Title: Atp5mg (ATP synthase subunit) in Cavia porcellus

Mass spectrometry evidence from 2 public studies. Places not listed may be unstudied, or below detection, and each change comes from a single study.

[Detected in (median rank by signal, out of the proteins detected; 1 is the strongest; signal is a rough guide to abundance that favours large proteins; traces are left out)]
cochlea | no. 880 of 1300 (1 study)
choroid | no. 2400 of 6700 (1 study)
retina | no. 2500 of 6600 (1 study)
sclera | no. 2700 of 6100 (1 study)